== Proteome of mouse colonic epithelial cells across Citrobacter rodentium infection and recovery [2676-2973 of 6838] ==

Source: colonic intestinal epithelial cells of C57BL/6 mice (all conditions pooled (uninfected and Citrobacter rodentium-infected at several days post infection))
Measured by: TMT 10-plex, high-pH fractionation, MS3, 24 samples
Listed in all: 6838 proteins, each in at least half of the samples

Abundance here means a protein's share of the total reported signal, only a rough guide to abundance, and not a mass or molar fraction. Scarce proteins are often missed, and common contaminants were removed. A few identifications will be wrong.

rank	gene	name	abundance (ppm)
2676	Dera	Deoxyribose-phosphate aldolase	74
2677	Tmem45b	Transmembrane protein 45B	74
2678	Alad	Delta-aminolevulinic acid dehydratase	74
2679	Trnt1	CCA tRNA nucleotidyltransferase 1, mitochondrial	74
2680	Mtch2	Mitochondrial carrier homolog 2	74
2681	Gtf3c4	General transcription factor 3C polypeptide 4	74
2682	Galnt2	Polypeptide N-acetylgalactosaminyltransferase 2	74
2683	Stau1	Double-stranded RNA-binding protein Staufen homolog 1	73
2684	Bicdl2	BICD family-like cargo adapter 2	73
2685	Cpe	Carboxypeptidase E	73
2686	Hnrnph1	Heterogeneous nuclear ribonucleoprotein H	73
2687	Pam16	Mitochondrial import inner membrane translocase subunit TIM16	73
2688	Ppme1	Protein phosphatase methylesterase 1	73
2689	Tdrd3	Tudor domain-containing protein 3	73
2690	Gstt1	Glutathione S-transferase theta-1	73
2691	Uprt	Uracil phosphoribosyltransferase homolog	73
2692	Golga7	Golgin subfamily A member 7	73
2693	Cfdp1	Craniofacial development protein 1	73
2694	Ngly1	Peptide-N(4)-(N-acetyl-beta-glucosaminyl)asparagine amidase	73
2695	Abcc1	Multidrug resistance-associated protein 1	73
2696	Mrpl21	Large ribosomal subunit protein bL21m	72
2697	Slc39a4	Zinc transporter ZIP4	72
2698	Naaladl1	Aminopeptidase NAALADL1	72
2699	Cdk12	Cyclin-dependent kinase 12	72
2700	Dip2b	Disco-interacting protein 2 homolog B	72
2701	Spcs3	Signal peptidase complex subunit 3	72
2702	Rwdd1	RWD domain-containing protein 1	72
2703	Far1	Fatty acyl-CoA reductase 1	72
2704	Bop1	Ribosome biogenesis protein BOP1	72
2705	Cdc40	Pre-mRNA-processing factor 17	72
2706	Asap2	Arf-GAP with SH3 domain, ANK repeat and PH domain-containing protein 2	72
2707	Tmed3	Transmembrane emp24 domain-containing protein 3	72
2708	Gps1	COP9 signalosome complex subunit 1	72
2709	Dcxr	L-xylulose reductase	72
2710	Crnkl1	Crooked neck-like protein 1	72
2711	Prkra	Interferon-inducible double-stranded RNA-dependent protein kinase activator A	72
2712	Pdcd5	Programmed cell death protein 5	72
2713	Acnat1	Acyl-coenzyme A amino acid N-acyltransferase 1	72
2714	Akr1e2	1,5-anhydro-D-fructose reductase	72
2715	Mrpl10	Large ribosomal subunit protein uL10m	72
2716	Psme4	Proteasome activator complex subunit 4	72
2717	L2hgdh	L-2-hydroxyglutarate dehydrogenase, mitochondrial	72
2718	Psmb5	Proteasome subunit beta type-5	72
2719	Rab5b	Ras-related protein Rab-5B	72
2720	Setd3	Actin-histidine N-methyltransferase	72
2721	Ikbkg	NF-kappa-B essential modulator	72
2722	Il1rn	Interleukin-1 receptor antagonist protein	72
2723	Aqr	RNA helicase aquarius	72
2724	Rfc1	Replication factor C subunit 1	72
2725	Slirp	SRA stem-loop-interacting RNA-binding protein, mitochondrial	71
2726	Rdh11	Retinol dehydrogenase 11	71
2727	Snx12	Sorting nexin-12	71
2728	Fastkd2	FAST kinase domain-containing protein 2, mitochondrial	71
2729	Znf622	Cytoplasmic 60S subunit biogenesis factor ZNF622	71
2730	Cc2d1b	Coiled-coil and C2 domain-containing protein 1B	71
2731	Rdh7	Retinol dehydrogenase 7	71
2732	Appl1	DCC-interacting protein 13-alpha	71
2733	Cul4b	Cullin-4B	71
2734	A1cf	APOBEC1 complementation factor	71
2735	Erlec1	Endoplasmic reticulum lectin 1	71
2736	Nub1	NEDD8 ultimate buster 1	71
2737	Pgrmc2	Membrane-associated progesterone receptor component 2	71
2738	Mcee	Methylmalonyl-CoA epimerase, mitochondrial	71
2739	Pfkfb2	6-phosphofructo-2-kinase/fructose-2,6-bisphosphatase 2	71
2740	Nfkb2	Nuclear factor NF-kappa-B p100 subunit	71
2741	Scamp3	Secretory carrier-associated membrane protein 3	71
2742	Prmt5	Protein arginine N-methyltransferase 5	71
2743	Elmo1	Engulfment and cell motility protein 1	71
2744	Mrpl19	Large ribosomal subunit protein bL19m	71
2745	Col12a1	Collagen alpha-1(XII) chain	71
2746	Tial1	Nucleolysin TIAR	71
2747	Cd9	CD9 antigen	71
2748	Zdhhc20	Palmitoyltransferase ZDHHC20	71
2749	Stk25	Serine/threonine-protein kinase 25	71
2750	Mfap1b	Microfibrillar-associated protein 1B	71
2751	S100a16	Protein S100-A16	71
2752	Copz1	Coatomer subunit zeta-1	71
2753	Klc1	Kinesin light chain 1	70
2754	Tmx2	Thioredoxin-related transmembrane protein 2	70
2755	Thoc7	THO complex subunit 7 homolog	70
2756	Uba3	NEDD8-activating enzyme E1 catalytic subunit	70
2757	Pex11b	Peroxisomal membrane protein 11B	70
2758	Cops5	COP9 signalosome complex subunit 5	70
2759	Alg9	Alpha-1,2-mannosyltransferase ALG9	70
2760	Ildr1	Immunoglobulin-like domain-containing receptor 1	70
2761	Rdh13	Retinol dehydrogenase 13	70
2762	Nudt9	ADP-ribose pyrophosphatase, mitochondrial	70
2763	Slc30a1	Proton-coupled zinc antiporter SLC30A1	70
2764	Ccnk	Cyclin-K	70
2765	Kng1	Kininogen-1	70
2766	Casd1	N-acetylneuraminate (7)9-O-acetyltransferase	70
2767	Tbcb	Tubulin-folding cofactor B	70
2768	Sh2d4a	SH2 domain-containing protein 4A	70
2769	Selenos	Selenoprotein S	70
2770	Hpgd	15-hydroxyprostaglandin dehydrogenase [NAD(+)]	70
2771	Odr4	Protein odr-4 homolog	70
2772	Snrpb	Small nuclear ribonucleoprotein-associated protein B	70
2773	Armc8	Armadillo repeat-containing protein 8	69
2774	Sdcbp2	Syntenin-2	69
2775	Ecsit	Evolutionarily conserved signaling intermediate in Toll pathway, mitochondrial	69
2776	Aftph	Aftiphilin	69
2777	Spcs1	Signal peptidase complex subunit 1	69
2778	Fuca1	Tissue alpha-L-fucosidase	69
2779	Hkdc1	Hexokinase HKDC1	69
2780	Bsdc1	BSD domain-containing protein 1	69
2781	Spryd7	SPRY domain-containing protein 7	69
2782	Herc4	Probable E3 ubiquitin-protein ligase HERC4	69
2783	Rasef	Ras and EF-hand domain-containing protein homolog	69
2784	Rprd2	Regulation of nuclear pre-mRNA domain-containing protein 2	69
2785	Apoe	Apolipoprotein E	69
2786	Hcls1	Hematopoietic lineage cell-specific protein	69
2787	Lum	Lumican	69
2788	Rbbp5	Retinoblastoma-binding protein 5	69
2789	Hsd17b8	(3R)-3-hydroxyacyl-CoA dehydrogenase	69
2790	Necap2	Adaptin ear-binding coat-associated protein 2	69
2791	Fundc2	FUN14 domain-containing protein 2	68
2792	Gtf3c2	General transcription factor 3C polypeptide 2	68
2793	Pold3	DNA polymerase delta subunit 3	68
2794	Ralgapb	Ral GTPase-activating protein subunit beta	68
2795	Emc4	ER membrane protein complex subunit 4	68
2796	Plcl2	Inactive phospholipase C-like protein 2	68
2797	Ccdc88c	Protein Daple	68
2798	Stk24	Serine/threonine-protein kinase 24	68
2799	Ern2	Serine/threonine-protein kinase/endoribonuclease IRE2	68
2800	Hpx	Hemopexin	68
2801	Ptprf	Receptor-type tyrosine-protein phosphatase F	68
2802	Echdc1	Ethylmalonyl-CoA decarboxylase	68
2803	Ankrd17	Ankyrin repeat domain-containing protein 17	68
2804	Q91WE4	UPF0729 protein C18orf32 homolog	68
2805	Znrd2	Protein ZNRD2	68
2806	Adrm1	Proteasomal ubiquitin receptor ADRM1	68
2807	Oga	Protein O-GlcNAcase	68
2808	Abcf3	ATP-binding cassette sub-family F member 3	68
2809	Prkab1	5'-AMP-activated protein kinase subunit beta-1	68
2810	Rer1	Protein RER1	68
2811	Mphosph10	U3 small nucleolar ribonucleoprotein protein MPP10	68
2812	Sptb	Spectrin beta chain, erythrocytic	68
2813	Mier1	Mesoderm induction early response protein 1	68
2814	Nup58	Nucleoporin p58/p45	68
2815	Khnyn	Protein KHNYN	68
2816	Emc2	ER membrane protein complex subunit 2	68
2817	Abhd16a	Phosphatidylserine lipase ABHD16A	68
2818	Ctps2	CTP synthase 2	68
2819	Apob	Apolipoprotein B-100	68
2820	Gcat	2-amino-3-ketobutyrate coenzyme A ligase, mitochondrial	68
2821	Strn3	Striatin-3	68
2822	Hdac2	Histone deacetylase 2	68
2823	Fam76b	Protein FAM76B	68
2824	Las1l	Ribosomal biogenesis protein LAS1L	67
2825	Isoc2a	Isochorismatase domain-containing protein 2A	67
2826	Cgnl1	Cingulin-like protein 1	67
2827	Pcbd2	Pterin-4-alpha-carbinolamine dehydratase 2	67
2828	Fxr1	RNA-binding protein FXR1	67
2829	Atg7	Ubiquitin-like modifier-activating enzyme ATG7	67
2830	Anp32e	Acidic leucine-rich nuclear phosphoprotein 32 family member E	67
2831	Get3	ATPase GET3	67
2832	Prps1	Ribose-phosphate pyrophosphokinase 1	67
2833	Mospd2	Motile sperm domain-containing protein 2	67
2834	Reep3	Receptor expression-enhancing protein 3	67
2835	Tom1	Target of Myb1 membrane trafficking protein	67
2836	Lactb2	Endoribonuclease LACTB2	67
2837	Mcm3ap	Germinal-center associated nuclear protein	67
2838	Tollip	Toll-interacting protein	67
2839	Nap1l1	Nucleosome assembly protein 1-like 1	67
2840	Vps13a	Intermembrane lipid transfer protein VPS13A	67
2841	Mrps16	Small ribosomal subunit protein bS16m	67
2842	Cox7a1	Cytochrome c oxidase subunit 7A1, mitochondrial	67
2843	Ppp1r2	Protein phosphatase inhibitor 2	67
2844	Abhd11	sn-1-specific diacylglycerol lipase ABHD11	67
2845	Cfb	Complement factor B	67
2846	Igbp1	Immunoglobulin-binding protein 1	67
2847	Cwc15	Spliceosome-associated protein CWC15 homolog	67
2848	Gtf2f1	General transcription factor IIF subunit 1	67
2849	Htatip2	Protein HTATIP2	67
2850	Gsk3b	Glycogen synthase kinase-3 beta	67
2851	Timm9	Mitochondrial import inner membrane translocase subunit Tim9	66
2852	Mlkl	Mixed lineage kinase domain-like protein	66
2853	Dab2ip	Disabled homolog 2-interacting protein	66
2854	Lamtor5	Ragulator complex protein LAMTOR5	66
2855	Grk2	Beta-adrenergic receptor kinase 1	66
2856	Gsta4	Glutathione S-transferase A4	66
2857	Fermt1	Fermitin family homolog 1	66
2858	Sqstm1	Sequestosome-1	66
2859	Elp1	Elongator complex protein 1	66
2860	Arhgef1	Rho guanine nucleotide exchange factor 1	66
2861	Rbm8a	RNA-binding protein 8A	66
2862	Acot2	Acyl-coenzyme A thioesterase 2, mitochondrial	66
2863	Utp20	Small subunit processome component 20 homolog	66
2864	Trim33	E3 ubiquitin-protein ligase TRIM33	66
2865	Tnrc6b	Trinucleotide repeat-containing gene 6B protein	66
2866	Myef2	Myelin expression factor 2	66
2867	Galk2	N-acetylgalactosamine kinase	66
2868	Tpk1	Thiamine pyrophosphokinase 1	66
2869	mt-Nd2	NADH-ubiquinone oxidoreductase chain 2	66
2870	Ctnna2	Catenin alpha-2	66
2871	Gpc4	Glypican-4	66
2872	Exosc6	Exosome complex component MTR3	66
2873	Lamtor3	Ragulator complex protein LAMTOR3	66
2874	Ak4	Adenylate kinase 4, mitochondrial	66
2875	Slc35a1	CMP-sialic acid transporter	66
2876	Hmgcr	3-hydroxy-3-methylglutaryl-coenzyme A reductase	66
2877	Pgam5	Serine/threonine-protein phosphatase PGAM5, mitochondrial	66
2878	Arpc5l	Actin-related protein 2/3 complex subunit 5-like protein	66
2879	Dcaf1	DDB1- and CUL4-associated factor 1	66
2880	Oma1	Metalloendopeptidase OMA1, mitochondrial	66
2881	Palld	Palladin	66
2882	Wwp2	NEDD4-like E3 ubiquitin-protein ligase WWP2	66
2883	Serpinh1	Serpin H1	66
2884	Bcap29	B-cell receptor-associated protein 29	65
2885	Rheb	GTP-binding protein Rheb	65
2886	Ppwd1	Peptidylprolyl isomerase domain and WD repeat-containing protein 1	65
2887	Comt	Catechol O-methyltransferase	65
2888	Vps4a	Vacuolar protein sorting-associated protein 4A	65
2889	H3-3a	Histone H3.3	65
2890	Sc5d	Lathosterol oxidase	65
2891	Fkbp11	Peptidyl-prolyl cis-trans isomerase FKBP11	65
2892	Mcur1	Mitochondrial calcium uniporter regulator 1	65
2893	Scaf8	SR-related and CTD-associated factor 8	65
2894	Chmp2a	Charged multivesicular body protein 2a	65
2895	Scyl1	N-terminal kinase-like protein	65
2896	Pin1	Peptidyl-prolyl cis-trans isomerase NIMA-interacting 1	65
2897	Kdm2a	Lysine-specific demethylase 2A	65
2898	Sugp1	SURP and G-patch domain-containing protein 1	65
2899	Ints2	Integrator complex subunit 2	65
2900	Kyat3	Kynurenine--oxoglutarate transaminase 3	65
2901	Hmgn1	Non-histone chromosomal protein HMG-14	65
2902	Epb41l5	Band 4.1-like protein 5	64
2903	Zranb2	Zinc finger Ran-binding domain-containing protein 2	64
2904	Adcy6	Adenylate cyclase type 6	64
2905	RtcA	RNA 3'-terminal phosphate cyclase	64
2906	Fkbp9	Peptidyl-prolyl cis-trans isomerase FKBP9	64
2907	Cpsf7	Cleavage and polyadenylation specificity factor subunit 7	64
2908	Sec16b	Protein transport protein Sec16B	64
2909	Limk2	LIM domain kinase 2	64
2910	Gaa	Lysosomal alpha-glucosidase	64
2911	Umps	Uridine 5'-monophosphate synthase	64
2912	Snca	Alpha-synuclein	64
2913	Ebna1bp2	Probable rRNA-processing protein EBP2	64
2914	Sfxn5	Sideroflexin-5	64
2915	Ugt1a6	UDP-glucuronosyltransferase 1A6	64
2916	Mindy1	Ubiquitin carboxyl-terminal hydrolase MINDY-1	64
2917	Psmb6	Proteasome subunit beta type-6	64
2918	Lsm12	Protein LSM12	64
2919	B4galt1	Beta-1,4-galactosyltransferase 1	64
2920	Kif16b	Kinesin-like protein KIF16B	64
2921	Pm20d1	N-fatty-acyl-amino acid synthase/hydrolase PM20D1	64
2922	Hscb	Iron-sulfur cluster co-chaperone protein HscB	64
2923	Tapbpl	Tapasin-related protein	64
2924	Cdc73	Parafibromin	64
2925	Exog	Nuclease EXOG, mitochondrial	64
2926	Sowahb	Ankyrin repeat domain-containing protein SOWAHB	63
2927	Ybx3	Y-box-binding protein 3	63
2928	Kpna6	Importin subunit alpha-7	63
2929	Timm10	Mitochondrial import inner membrane translocase subunit Tim10	63
2930	Ppp2r5c	Serine/threonine-protein phosphatase 2A 56 kDa regulatory subunit gamma isoform	63
2931	Vipas39	Spermatogenesis-defective protein 39 homolog	63
2932	Ctbp1	C-terminal-binding protein 1	63
2933	Rabgap1	Rab GTPase-activating protein 1	63
2934	Isyna1	Inositol-3-phosphate synthase 1	63
2935	Gnl1	Guanine nucleotide-binding protein-like 1	63
2936	Inppl1	Phosphatidylinositol 3,4,5-trisphosphate 5-phosphatase 2	63
2937	Hspa14	Heat shock 70 kDa protein 14	63
2938	Abhd12	Lysophosphatidylserine lipase ABHD12	63
2939	Tomm22	Mitochondrial import receptor subunit TOM22 homolog	63
2940	Ddx39a	ATP-dependent RNA helicase DDX39A	63
2941	Ano9	Anoctamin-9	63
2942	Ppil1	Peptidyl-prolyl cis-trans isomerase-like 1	63
2943	Aldh7a1	Alpha-aminoadipic semialdehyde dehydrogenase	63
2944	Ppp2r2a	Serine/threonine-protein phosphatase 2A 55 kDa regulatory subunit B alpha isoform	63
2945	Ddx41	Probable ATP-dependent RNA helicase DDX41	63
2946	Pepd	Xaa-Pro dipeptidase	63
2947	Paics	Bifunctional phosphoribosylaminoimidazole carboxylase/phosphoribosylaminoimidazole succinocarboxamide synthetase	63
2948	Aprt	Adenine phosphoribosyltransferase	63
2949	Kin	DNA/RNA-binding protein KIN17	63
2950	Srsf10	Serine/arginine-rich splicing factor 10	63
2951	Sf3a2	Splicing factor 3A subunit 2	63
2952	Lias	Lipoyl synthase, mitochondrial	63
2953	Kpna1	Importin subunit alpha-5	63
2954	Hdhd5	Haloacid dehalogenase-like hydrolase domain-containing 5	63
2955	Frk	Tyrosine-protein kinase FRK	62
2956	Gprin3	G protein-regulated inducer of neurite outgrowth 3	62
2957	Cux1	Protein CASP	62
2958	Cwf19l2	CWF19-like protein 2	62
2959	Bin3	Bridging integrator 3	62
2960	Top3b	DNA topoisomerase 3-beta-1	62
2961	Arsb	Arylsulfatase B	62
2962	Chuk	Inhibitor of nuclear factor kappa-B kinase subunit alpha	62
2963	Pfdn5	Prefoldin subunit 5	62
2964	Ttc1	Tetratricopeptide repeat protein 1	62
2965	Agpat2	1-acyl-sn-glycerol-3-phosphate acyltransferase beta	62
2966	Faf1	FAS-associated factor 1	62
2967	Mff	Mitochondrial fission factor	62
2968	Mrpl54	Large ribosomal subunit protein mL54	62
2969	Sec11a	Signal peptidase complex catalytic subunit SEC11A	62
2970	Elmod2	ELMO domain-containing protein 2	62
2971	Mien1	Migration and invasion enhancer 1	62
2972	Tff3	Trefoil factor 3	62
2973	Prpsap1	Phosphoribosyl pyrophosphate synthase-associated protein 1	62